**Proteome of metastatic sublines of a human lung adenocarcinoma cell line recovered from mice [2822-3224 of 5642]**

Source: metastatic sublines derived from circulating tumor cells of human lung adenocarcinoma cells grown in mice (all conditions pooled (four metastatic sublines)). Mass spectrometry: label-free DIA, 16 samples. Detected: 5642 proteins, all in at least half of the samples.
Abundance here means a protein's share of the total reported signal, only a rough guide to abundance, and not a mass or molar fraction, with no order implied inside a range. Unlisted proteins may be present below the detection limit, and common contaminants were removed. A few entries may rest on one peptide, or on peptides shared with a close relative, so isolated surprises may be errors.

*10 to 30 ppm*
ATP-binding cassette sub-family D member 3 (ABCD3) [P28288]; Phosphatidylserine lipase ABHD16A (ABHD16A) [O95870]; Acetyl-CoA acetyltransferase, cytosolic (ACAT2) [Q9BWD1]; Lysophosphatidic acid phosphatase type 6 (ACP6) [Q9NPH0]; Actin-related protein 10 (ACTR10) [Q9NZ32]; Disintegrin and metalloproteinase domain-containing protein 17 (ADAM17) [P78536]; Disintegrin and metalloproteinase domain-containing protein 9 (ADAM9) [Q13443]; ATPase family gene 2 protein homolog A (AFG2A) [Q8NB90]; N(4)-(beta-N-acetylglucosaminyl)-L-asparaginase (AGA) [P20933]; Glycogen debranching enzyme (AGL) [P35573]; Type-1 angiotensin II receptor-associated protein (AGTRAP) [Q6RW13]; LIM domain-containing protein ajuba (AJUBA) [Q96IF1]; A-kinase anchor protein 6 (AKAP6) [Q13023]; Chitobiosyldiphosphodolichol beta-mannosyltransferase (ALG1) [Q9BT22]; Dolichyl-phosphate beta-glucosyltransferase (ALG5) [Q9Y673]; Angiomotin-like protein 2 (AMOTL2) [Q9Y2J4]; Ankyrin repeat and KH domain-containing protein 1 (ANKHD1) [Q8IWZ3].
Anoctamin-6 (ANO6) [Q4KMQ2]; Anthrax toxin receptor 1 (ANTXR1) [Q9H6X2]; AP-2 complex subunit alpha-2 (AP2A2) [O94973]; DCC-interacting protein 13-beta (APPL2) [Q8NEU8]; Adenine phosphoribosyltransferase (APRT) [P07741]; Brefeldin A-inhibited guanine nucleotide-exchange protein 1 (ARFGEF1) [Q9Y6D6]; Rho GTPase-activating protein 5 (ARHGAP5) [Q13017]; Rho guanine nucleotide exchange factor 12 (ARHGEF12) [Q9NZN5]; E3 ubiquitin-protein ligase ARIH2 (ARIH2) [O95376]; Protein ARK2N (ARK2N) [Q96B23]; Armadillo repeat-containing X-linked protein 3 (ARMCX3) [Q9UH62]; Arylsulfatase L (ARSL) [P51690]; Histone-lysine N-methyltransferase ASH1L (ASH1L) [Q9NR48]; ATPase family AAA domain-containing protein 5 (ATAD5) [Q96QE3]; Phospholipid-transporting ATPase IG (ATP11C) [Q8NB49]; Renin receptor (ATP6AP2) [O75787]; Late secretory pathway protein AVL9 homolog (AVL9) [Q8NBF6].
Beta-1,4-galactosyltransferase 1 (B4GALT1) [P15291]; Beta-1,4-galactosyltransferase 4 (B4GALT4) [O60513]; BAG family molecular chaperone regulator 2 (BAG2) [O95816]; HMG box transcription factor BBX (BBX) [Q8WY36]; Breakpoint cluster region protein (BCR) [P11274]; Dual E2 ubiquitin-conjugating enzyme/E3 ubiquitin-protein ligase BIRC6 (BIRC6) [Q9NR09]; Biogenesis of lysosome-related organelles complex 1 subunit 2 (BLOC1S2) [Q6QNY1]; BLOC-1-related complex subunit 7 (BORCS7) [Q96B45]; Bromodomain-containing protein 3 (BRD3) [Q15059]; Bromodomain-containing protein 7 (BRD7) [Q9NPI1]; Breast cancer metastasis-suppressor 1-like protein (BRMS1L) [Q5PSV4]; BRO1 domain-containing protein BROX (BROX) [Q5VW32]; BUD13 homolog (BUD13) [Q9BRD0]; Protein Njmu-R1 (C17orf75) [Q9HAS0]; UPF0449 protein C19orf25 (C19orf25) [Q9UFG5]; Ashwin (C2orf49) [Q9BVC5]; Caldesmon (CALD1) [Q05682].
Coiled-coil domain-containing protein 127 (CCDC127) [Q96BQ5]; Coiled-coil domain-containing protein 134 (CCDC134) [Q9H6E4]; Coiled-coil domain-containing protein 71L (CCDC71L) [Q8N9Z2]; G1/S-specific cyclin-D1 (CCND1) [P24385]; Translation initiation factor eIF2 assembly protein (CDC123) [O75794]; Cell division cycle protein 16 homolog (CDC16) [Q13042]; Cell division cycle protein 27 homolog (CDC27) [P30260]; CDC42 small effector protein 1 (CDC42SE1) [Q9NRR8]; CDP-diacylglycerol--inositol 3-phosphatidyltransferase (CDIPT) [O14735]; Cyclin-dependent kinase 1 (CDK1) [P06493]; Cyclin-dependent kinase 5 (CDK5) [Q00535]; Cyclin-dependent kinase 7 (CDK7) [P50613]; Centromere protein C (CENPC) [Q03188]; Centromere protein V (CENPV) [Q7Z7K6]; Ceramide transfer protein (CERT1) [Q9Y5P4]; Centrin-2 (CETN2) [P41208]; Chromatin assembly factor 1 subunit A (CHAF1A) [Q13111].
Coiled-coil-helix-coiled-coil-helix domain-containing protein 7 (CHCHD7) [Q9BUK0]; Chitinase domain-containing protein 1 (CHID1) [Q9BWS9]; Charged multivesicular body protein 4a (CHMP4A) [Q9BY43]; Chondroitin sulfate glucuronyltransferase (CHPF2) [Q9P2E5]; Cytoskeleton-associated protein 2 (CKAP2) [Q8WWK9]; Calmin (CLMN) [Q96JQ2]; Lipid scramblase CLPTM1L (CLPTM1L) [Q96KA5]; Citramalyl-CoA lyase, mitochondrial (CLYBL) [Q8N0X4]; Metal transporter CNNM3 (CNNM3) [Q8NE01]; Metal transporter CNNM4 (CNNM4) [Q6P4Q7]; Contactin-1 (CNTN1) [Q12860]; Conserved oligomeric Golgi complex subunit 1 (COG1) [Q8WTW3]; Conserved oligomeric Golgi complex subunit 2 (COG2) [Q14746]; Collagen alpha-2(V) chain (COL5A2) [P05997]; COMM domain-containing protein 3 (COMMD3) [Q9UBI1]; Catechol O-methyltransferase domain-containing protein 1 (COMTD1) [Q86VU5]; Cytochrome c oxidase assembly protein COX16 homolog, mitochondrial (COX16) [Q9P0S2].
Cytochrome c oxidase assembly protein COX19 (COX19) [Q49B96]; Cytochrome c oxidase subunit 8A, mitochondrial (COX8A) [P10176]; Carnitine O-acetyltransferase (CRAT) [P43155]; Cyclic AMP-responsive element-binding protein 1 (CREB1) [P16220]; Cysteine-rich protein 2 (CRIP2) [P52943]; Cysteine and glycine-rich protein 2 (CSRP2) [Q16527]; Transcriptional repressor CTCF (CTCF) [P49711]; Collagen triple helix repeat-containing protein 1 (CTHRC1) [Q96CG8]; Cullin-4A (CUL4A) [Q13619]; Pre-mRNA-splicing factor CWC25 homolog (CWC25) [Q9NXE8]; Cytochrome b5 type B (CYB5B) [O43169]; Cytoplasmic FMR1-interacting protein 1 (CYFIP1) [Q7L576]; Cytochrome P450 2D7 (CYP2D7/CYP2D6) [A0A087X1C5]; Dynactin subunit 5 (DCTN5) [Q9BTE1]; DET1- and DDB1-associated protein 1 (DDA1) [Q9BW61]; ATP-dependent RNA helicase DDX3Y (DDX3Y) [O15523]; ATP-dependent RNA helicase DDX55 (DDX55) [Q8NHQ9].
Probable ATP-dependent RNA helicase DDX59 (DDX59) [Q5T1V6]; Probable ATP-dependent RNA helicase DDX60 (DDX60) [Q8IY21]; Putative DENN domain-containing protein 10 B (DENND10P1/DENND10) [Q6NSW5]; Dehydrogenase/reductase SDR family member 4 (DHRS4) [Q9BTZ2]; Protein diaphanous homolog 1 (DIAPH1) [O60610]; Disks large homolog 3 (DLG3) [Q92796]; ATP synthase subunit s, mitochondrial (DMAC2L) [Q99766]; Dynein axonemal assembly factor 10 (DNAAF10) [Q96MX6]; DnaJ homolog subfamily C member 1 (DNAJC1) [Q96KC8]; DnaJ homolog subfamily C member 11 (DNAJC11) [Q9NVH1]; DnaJ homolog subfamily C member 17 (DNAJC17) [Q9NVM6]; Mitochondrial import inner membrane translocase subunit TIM14 (DNAJC19) [Q96DA6]; DNL-type zinc finger protein (DNLZ) [Q5SXM8]; Dynamin-binding protein (DNMBP) [Q6XZF7]; Dihydropyrimidinase-related protein 5 (DPYSL5) [Q9BPU6]; Developmentally-regulated GTP-binding protein 2 (DRG2) [P55039]; Sister chromatid cohesion protein DCC1 (DSCC1) [Q9BVC3].
Deoxyuridine 5'-triphosphate nucleotidohydrolase, mitochondrial (DUT) [P33316]; Dynein light chain roadblock-type 1 (DYNLRB1) [Q9NP97]; 3-beta-hydroxysteroid-Delta(8),Delta(7)-isomerase (EBP) [Q15125]; ER degradation-enhancing alpha-mannosidase-like protein 3 (EDEM3) [Q9BZQ6]; Eukaryotic elongation factor 2 kinase (EEF2K) [O00418]; Probable RNA-binding protein EIF1AD (EIF1AD) [Q8N9N8]; Eukaryotic translation initiation factor 1A, X-chromosomal (EIF1AX) [P47813]; Very long chain fatty acid elongase 1 (ELOVL1) [Q9BW60]; Echinoderm microtubule-associated protein-like 1 (EML1) [O00423]; E1A-binding protein p400 (EP400) [Q96L91]; GTPase Era, mitochondrial (ERAL1) [O75616]; DNA excision repair protein ERCC-6-like (ERCC6L) [Q2NKX8]; Endoplasmic reticulum-Golgi intermediate compartment protein 3 (ERGIC3) [Q9Y282]; Splicing factor ESS-2 homolog (ESS2) [Q96DF8]; Exocyst complex component 1 (EXOC1) [Q9NV70]; Exocyst complex component 2 (EXOC2) [Q96KP1]; Exocyst complex component 5 (EXOC5) [O00471].
FAS-associated factor 1 (FAF1) [Q9UNN5]; Protein FAM114A2 (FAM114A2) [Q9NRY5]; F-box only protein 22 (FBXO22) [Q8NEZ5]; rRNA-processing protein FCF1 homolog (FCF1) [Q9Y324]; Fibroblast growth factor 2 (FGF2) [P09038]; FH1/FH2 domain-containing protein 1 (FHOD1) [Q9Y613]; Mitochondrial fission 1 protein (FIS1) [Q9Y3D6]; Formin-like protein 2 (FMNL2) [Q96PY5]; Fibronectin type-III domain-containing protein 3A (FNDC3A) [Q9Y2H6]; FAD-dependent oxidoreductase domain-containing protein 1 (FOXRED1) [Q96CU9]; G antigen 12B/C/D/E (GAGE12B/GAGE12H/GAGE12J/…) [A1L429]; N-acetylgalactosamine-6-sulfatase (GALNS) [P34059]; Gigaxonin (GAN) [Q9H2C0]; Glutamyl-tRNA(Gln) amidotransferase subunit C, mitochondrial (GATC) [O43716]; Golgi to ER traffic protein 4 homolog (GET4) [Q7L5D6]; EKC/KEOPS complex subunit GON7 (GON7) [Q9BXV9]; Glycerol-3-phosphate acyltransferase 3 (GPAT3) [Q53EU6].
Probable glutathione peroxidase 8 (GPX8) [Q8TED1]; Grainyhead-like protein 2 homolog (GRHL2) [Q6ISB3]; Glycogen synthase kinase-3 alpha (GSK3A) [P49840]; General transcription factor 3C polypeptide 2 (GTF3C2) [Q8WUA4]; Translation factor GUF1, mitochondrial (GUF1) [Q8N442]; Glycogen [starch] synthase, muscle (GYS1) [P13807]; Histone H1.0 (H1-0) [P07305]; Histone H2AX (H2AX) [P16104]; Histone H2B type 1-M (H2BC14) [Q99879]; Hyaluronan and proteoglycan link protein 4 (HAPLN4) [Q86UW8]; Histone acetyltransferase type B catalytic subunit (HAT1) [O14929]; HBS1-like protein (HBS1L) [Q9Y450]; Protein HIRA (HIRA) [P54198]; Abasic site processing protein HMCES (HMCES) [Q96FZ2]; High mobility group nucleosome-binding domain-containing protein 5 (HMGN5) [P82970]; Heterogeneous nuclear ribonucleoprotein U-like protein 1 (HNRNPUL1) [Q9BUJ2]; Protein Hook homolog 1 (HOOK1) [Q9UJC3].
Heparan sulfate 2-O-sulfotransferase 1 (HS2ST1) [Q7LGA3]; Interferon-induced 35 kDa protein (IFI35) [P80217]; INO80 complex subunit B (INO80B) [Q9C086]; Integrator complex subunit 13 (INTS13) [Q9NVM9]; Integrator complex subunit 2 (INTS2) [Q9H0H0]; Integrator complex subunit 5 (INTS5) [Q6P9B9]; Integrator complex subunit 6 (INTS6) [Q9UL03]; Integrator complex subunit 8 (INTS8) [Q75QN2]; Insulin receptor substrate 2 (IRS2) [Q9Y4H2]; Integrin alpha-1 (ITGA1) [P56199]; Junctional cadherin 5-associated protein (JCAD) [Q9P266]; KN motif and ankyrin repeat domain-containing protein 2 (KANK2) [Q63ZY3]; Kinesin-like protein KIF18B (KIF18B) [Q86Y91]; Kinesin-like protein KIF2C (KIF2C) [Q99661]; KIF-binding protein (KIFBP) [Q96EK5]; Kinesin-like protein KIFC3 (KIFC3) [Q9BVG8]; Histone-lysine N-methyltransferase 2B (KMT2B) [Q9UMN6].
EKC/KEOPS complex subunit LAGE3 (LAGE3) [Q14657]; Laminin subunit gamma-2 (LAMC2) [Q13753]; Lysocardiolipin acyltransferase 1 (LCLAT1) [Q6UWP7]; Leukocyte receptor cluster member 1 (LENG1) [Q96BZ8]; LIM domain-containing protein 1 (LIMD1) [Q9UGP4]; LIM and senescent cell antigen-like-containing domain protein 1 (LIMS1) [P48059]; LLGL scribble cell polarity complex component 2 (LLGL2) [Q6P1M3]; Lysophospholipid acyltransferase LPCAT4 (LPCAT4) [Q643R3]; Leucine zipper protein 1 (LUZP1) [Q86V48]; LysM and putative peptidoglycan-binding domain-containing protein 2 (LYSMD2) [Q8IV50]; Transcription factor MafG (MAFG) [O15525]; Mitogen-activated protein kinase kinase kinase kinase 5 (MAP4K5) [Q9Y4K4]; Mitogen-activated protein kinase 13 (MAPK13) [O15264]; Membrane-bound acylglycerophosphatidylinositol O-acyltransferase MBOAT7 (MBOAT7) [Q96N66]; Male-enhanced antigen 1 (MEA1) [Q16626]; Mediator of RNA polymerase II transcription subunit 10 (MED10) [Q9BTT4]; Mediator of RNA polymerase II transcription subunit 18 (MED18) [Q9BUE0].
Mediator of RNA polymerase II transcription subunit 24 (MED24) [O75448]; Melanotransferrin (MELTF) [P08582]; RNA N(6)-adenosine-methyltransferase METTL16 (METTL16) [Q86W50]; Mitofusin-2 (MFN2) [O95140]; Methylated-DNA--protein-cysteine methyltransferase (MGMT) [P16455]; Uroporphyrinogen-III synthase (Mgu) [P10746]; Melanoma inhibitory activity protein 2 (MIA2) [Q96PC5]; Calcium uptake protein 2, mitochondrial (MICU2) [Q8IYU8]; Mis18-binding protein 1 (MIS18BP1) [Q6P0N0]; DNA mismatch repair protein Mlh1 (MLH1) [P40692]; Neprilysin (MME) [P08473]; MMS19 nucleotide excision repair protein homolog (MMS19) [Q96T76]; Adenylyltransferase and sulfurtransferase MOCS3 (MOCS3) [O95396]; M-phase-specific PLK1-interacting protein (MPLKIP) [Q8TAP9]; Mas-related G-protein coupled receptor member G (MRGPRG) [Q86SM5]; Large ribosomal subunit protein bL20m (MRPL20) [Q9BYC9]; Large ribosomal subunit protein bL32m (MRPL32) [Q9BYC8].
Large ribosomal subunit protein mL51 (MRPL51) [Q4U2R6]; Mitochondrial fission regulator 1 (MTFR1) [Q15390]; Gamma-soluble NSF attachment protein (NAPG) [Q99747]; Asparaginyl-tRNA synthetase (NARS2) [Q96I59]; NADH dehydrogenase [ubiquinone] 1 beta subcomplex subunit 2, mitochondrial (NDUFB2) [O95178]; NFU1 iron-sulfur cluster scaffold homolog, mitochondrial (NFU1) [Q9UMS0]; Nucleophosmin (NPM1) [P06748]; Nuclear receptor-binding protein (NRBP1) [Q9UHY1]; Non-structural maintenance of chromosomes element 1 homolog (NSMCE1) [Q8WV22]; Non-structural maintenance of chromosomes element 3 homolog (NSMCE3) [Q96MG7]; Bis(5'-nucleosyl)-tetraphosphatase [asymmetrical] (NUDT2) [P50583]; Nuclear pore complex protein Nup214 (NUP214) [P35658]; Nuclear pore complex protein Nup85 (NUP85) [Q9BW27]; NTF2-related export protein 1 (NXT1) [Q9UKK6]; 5-oxoprolinase (OPLAH) [O14841]; Origin recognition complex subunit 1 (ORC1) [Q13415]; Origin recognition complex subunit 6 (ORC6) [Q9Y5N6].
Serine/threonine-protein kinase PAK 3 (PAK3) [O75914]; 4'-phosphopantetheine phosphatase (PANK4) [Q9NVE7]; Poly(A) polymerase alpha (PAPOLA) [P51003]; Partitioning defective 6 homolog beta (PARD6B) [Q9BYG5]; Protein mono-ADP-ribosyltransferase PARP12 (PARP12) [Q9H0J9]; POZ-, AT hook-, and zinc finger-containing protein 1 (PATZ1) [Q9HBE1]; Pre-B-cell leukemia transcription factor 2 (PBX2) [P40425]; Programmed cell death protein 5 (PDCD5) [O14737]; Chronophin (PDXP) [Q96GD0]; Phosphatase and actin regulator 4 (PHACTR4) [Q8IZ21]; Polyhomeotic-like protein 3 (PHC3) [Q8NDX5]; PIN2/TERF1-interacting telomerase inhibitor 1 (PINX1) [Q96BK5]; PITH domain-containing protein 1 (PITHD1) [Q9GZP4]; Pyruvate kinase PKM (PKM) [P14618]; 1-phosphatidylinositol 4,5-bisphosphate phosphodiesterase delta-3 (PLCD3) [Q8N3E9]; Phospholipid scramblase 1 (PLSCR1) [O15162]; Pogo transposable element with KRAB domain (POGK) [Q9P215].
DNA polymerase subunit gamma-2 (POLG2) [Q9UHN1]; DNA-directed RNA polymerases I and III subunit RPAC1 (POLR1C) [O15160]; DNA-directed RNA polymerase II subunit RPB4 (POLR2D) [O15514]; DNA-directed RNA polymerase III subunit RPC10 (POLR3K) [Q9Y2Y1]; Protein O-mannose kinase (POMK) [Q9H5K3]; POU domain, class 2, transcription factor 1 (POU2F1) [P14859]; Phosphopantothenate--cysteine ligase (PPCS) [Q9HAB8]; Protein phosphatase 1A (PPM1A) [P35813]; E3 ubiquitin-protein ligase PPP1R11 (PPP1R11) [O60927]; Nuclear inhibitor of protein phosphatase 1 (PPP1R8) [Q12972]; Serine/threonine-protein phosphatase 6 catalytic subunit (PPP6C) [O00743]; cAMP-dependent protein kinase type I-alpha regulatory subunit (PRKAR1A) [P10644]; Protein kinase C iota type (PRKCI) [P41743]; Pre-mRNA-processing factor 39 (PRPF39) [Q86UA1]; Proteasome subunit beta type-10 (PSMB10) [P40306]; 26S proteasome regulatory subunit 6B (PSMC4) [P43686]; 26S proteasome non-ATPase regulatory subunit 10 (PSMD10) [O75832].
Proteasome assembly chaperone 2 (PSMG2) [Q969U7]; Pentatricopeptide repeat-containing protein 1, mitochondrial (PTCD1) [O75127]; N-acetyltaurine hydrolase (PTER) [Q96BW5]; Prostaglandin F2 receptor negative regulator (PTGFRN) [Q9P2B2]; Receptor-type tyrosine-protein phosphatase alpha (PTPRA) [P18433]; Pygopus homolog 2 (PYGO2) [Q9BRQ0]; Sulfhydryl oxidase 2 (QSOX2) [Q6ZRP7]; Coiled-coil domain-containing protein R3HCC1L (R3HCC1L) [Q7Z5L2]; Ras-related protein Rab-11B (RAB11B) [Q15907]; Rab-like protein 6 (RABL6) [Q3YEC7]; RAF proto-oncogene serine/threonine-protein kinase (RAF1) [P04049]; Ran-binding protein 9 (RANBP9) [Q96S59]; Ras GTPase-activating protein 1 (RASA1) [P20936]; Retroelement silencing factor 1 (RESF1) [Q9HCM1]; Reticulophagy regulator 3 (RETREG3) [Q86VR2]; Oligoribonuclease, mitochondrial (REXO2) [Q9Y3B8]; Rho-related GTP-binding protein RhoB (RHOB) [P62745].
E3 ubiquitin-protein ligase RNF169 (RNF169) [Q8NCN4]; Reactive oxygen species modulator 1 (ROMO1) [P60602]; Retinitis pigmentosa 9 protein (RP9) [Q8TA86]; Large ribosomal subunit protein eL18 (RPL18) [Q07020]; Large ribosomal subunit protein uL24 (RPL26) [P61254]; Large ribosomal subunit protein eL28 (RPL28) [P46779]; Ribonuclease P protein subunit p14 (RPP14) [O95059]; Ribonuclease P protein subunit p40 (RPP40) [O75818]; Small ribosomal subunit protein eS27 (RPS27) [P42677]; Mitochondrial mRNA pseudouridine synthase RPUSD3 (RPUSD3) [Q6P087]; RNA 3'-terminal phosphate cyclase (RTCA) [O00442]; Reticulon-4 receptor-like 2 (RTN4RL2) [Q86UN3]; RING1 and YY1-binding protein (RYBP) [Q8N488]; Histone deacetylase complex subunit SAP30 (SAP30) [O75446]; Secretory carrier-associated membrane protein 3 (SCAMP3) [O14828]; Succinate dehydrogenase [ubiquinone] flavoprotein subunit, mitochondrial (SDHA) [P31040]; Protein transport protein Sec24D (SEC24D) [O94855].
Semaphorin-3C (SEMA3C) [Q99985]; Septin-8 (SEPTIN8) [Q92599]; Small EDRK-rich factor 2 (SERF2) [P84101]; Endophilin-B2 (SH3GLB2) [Q9NR46]; Nucleotide exchange factor SIL1 (SIL1) [Q9H173]; Signal-induced proliferation-associated protein 1 (SIPA1) [Q96FS4]; NAD-dependent protein deacylase sirtuin-6 (SIRT6) [Q8N6T7]; Homeobox protein SIX4 (SIX4) [Q9UIU6]; S-phase kinase-associated protein 2 (SKP2) [Q13309]; Zinc transporter 7 (SLC30A7) [Q8NEW0]; Proton-coupled zinc antiporter SLC30A9, mitochondrial (SLC30A9) [Q6PML9]; Zinc transporter ZIP10 (SLC39A10) [Q9ULF5]; High affinity cationic amino acid transporter 1 (SLC7A1) [P30825]; Mothers against decapentaplegic homolog 2 (SMAD2) [Q15796]; Histone-lysine N-methyltransferase SMYD3 (SMYD3) [Q9H7B4]; Protein-lysine N-trimethyltransferase SMYD5 (SMYD5) [Q6GMV2]; Vacuolar-sorting protein SNF8 (SNF8) [Q96H20].
Beta-1-syntrophin (SNTB1) [Q13884]; Beta-2-syntrophin (SNTB2) [Q13425]; Sorting nexin-4 (SNX4) [O95219]; Sperm-associated antigen 5 (SPAG5) [Q96R06]; Spermatogenesis-associated serine-rich protein 2 (SPATS2) [Q86XZ4]; Signal peptidase complex subunit 1 (SPCS1) [Q9Y6A9]; SS18-like protein 2 (SS18L2) [Q9UHA2]; RNA polymerase II subunit A C-terminal domain phosphatase SSU72 (SSU72) [Q9NP77]; STAM-binding protein (STAMBP) [O95630]; START domain-containing protein 10 (STARD10) [Q9Y365]; Starch-binding domain-containing protein 1 (STBD1) [O95210]; Metalloreductase STEAP3 (STEAP3) [Q658P3]; STING ER exit protein (STEEP1) [Q9H5V9]; Stromal interaction molecule 1 (STIM1) [Q13586]; Serine/threonine-protein kinase 10 (STK10) [O94804]; Syntaxin-8 (STX8) [Q9UNK0]; Sin3 histone deacetylase corepressor complex component SDS3 (SUDS3) [Q9H7L9].
Sulfite oxidase, mitochondrial (SUOX) [P51687]; STAGA complex 65 subunit gamma (SUPT7L) [O94864]; Synapse-associated protein 1 (SYAP1) [Q96A49]; Nesprin-2 (SYNE2) [Q8WXH0]; TGF-beta-activated kinase 1 and MAP3K7-binding protein 1 (TAB1) [Q15750]; Transcriptional adapter 1 (TADA1) [Q96BN2]; Transcription initiation factor TFIID subunit 7 (TAF7) [Q15545]; Transcription initiation factor TFIID subunit 8 (TAF8) [Q7Z7C8]; Transcription initiation factor TFIID subunit 9 (TAF9) [Q16594]; Transaldolase (TALDO1) [P37837]; Threonine--tRNA ligase 1, cytoplasmic (TARS1) [P26639]; TBC1 domain family member 13 (TBC1D13) [Q9NVG8]; Tubulin-folding cofactor B (TBCB) [Q99426]; Transcription elongation factor A protein-like 4 (TCEAL4) [Q96EI5]; Telomeric repeat-binding factor 2 (TERF2) [Q15554]; Dimethyladenosine transferase 1, mitochondrial (TFB1M) [Q8WVM0]; Acyl-coenzyme A thioesterase THEM4 (THEM4) [Q5T1C6].
Nucleolysin TIAR (TIAL1) [Q01085]; Mitochondrial import inner membrane translocase subunit Tim22 (TIMM22) [Q9Y584]; Mitochondrial import inner membrane translocase subunit Tim29 (TIMM29) [Q9BSF4]; Complex I assembly factor TIMMDC1, mitochondrial (TIMMDC1) [Q9NPL8]; TIMELESS-interacting protein (TIPIN) [Q9BVW5]; Transmembrane emp24 domain-containing protein 1 (TMED1) [Q13445]; Porimin (TMEM123) [Q8N131]; Tumor necrosis factor receptor superfamily member 10A (TNFRSF10A) [O00220]; DNA topoisomerase 3-beta-1 (TOP3B) [O95985]; Thiopurine S-methyltransferase (TPMT) [P51580]; TraB domain-containing protein (TRABD) [Q9H4I3]; Translocating chain-associated membrane protein 1 (TRAM1) [Q15629]; Trafficking protein particle complex subunit 5 (TRAPPC5) [Q8IUR0]; Multifunctional methyltransferase subunit TRM112-like protein (TRMT112) [Q9UI30]; tRNA-splicing endonuclease subunit Sen54 (TSEN54) [Q7Z6J9]; Tetratricopeptide repeat protein 19, mitochondrial (TTC19) [Q6DKK2]; Tetratricopeptide repeat protein 27 (TTC27) [Q6P3X3].
Tetratricopeptide repeat protein 5 (TTC5) [Q8N0Z6]; Twisted gastrulation protein homolog 1 (TWSG1) [Q9GZX9]; Gamma-taxilin (TXLNG) [Q9NUQ3]; Thioredoxin, mitochondrial (TXN2) [Q99757]; Ubiquitin-like modifier-activating enzyme 5 (UBA5) [Q9GZZ9]; Ubiquitin-associated domain-containing protein 2 (UBAC2) [Q8NBM4]; Ubiquitin-associated and SH3 domain-containing protein B (UBASH3B) [Q8TF42]; Upstream-binding protein 1 (UBP1) [Q9NZI7]; Cytochrome b-c1 complex subunit Rieske, mitochondrial (UQCRFS1) [P47985]; Ubiquitin carboxyl-terminal hydrolase 24 (USP24) [Q9UPU5]; Vesicle-associated membrane protein-associated protein A (VAPA) [Q9P0L0]; Protein virilizer homolog (VIRMA) [Q69YN4]; Vacuolar ATPase assembly integral membrane protein VMA21 (VMA21) [Q3ZAQ7]; Vacuolar protein sorting-associated protein 18 homolog (VPS18) [Q9P253]; Vacuolar protein-sorting-associated protein 25 (VPS25) [Q9BRG1]; Vacuolar protein sorting-associated protein 26C (VPS26C) [O14972]; Wings apart-like protein homolog (WAPL) [Q7Z5K2].
WASH complex subunit 3 (WASHC3) [Q9Y3C0]; WD repeat-containing protein 11 (WDR11) [Q9BZH6]; WD repeat-containing protein 74 (WDR74) [Q6RFH5]; Protein YIF1B (YIF1B) [Q5BJH7]; Zinc finger CCCH domain-containing protein 13 (ZC3H13) [Q5T200]; Zinc finger CCCH domain-containing protein 7B (ZC3H7B) [Q9UGR2]; Zinc finger CCHC domain-containing protein 17 (ZCCHC17) [Q9NP64]; Zinc finger protein 24 (ZNF24) [P17028]; Zinc finger protein 346 (ZNF346) [Q9UL40]; Zinc finger protein 574 (ZNF574) [Q6ZN55]; Zinc finger protein 768 (ZNF768) [Q9H5H4]; Zinc finger HIT domain-containing protein 3 (ZNHIT3) [Q15649].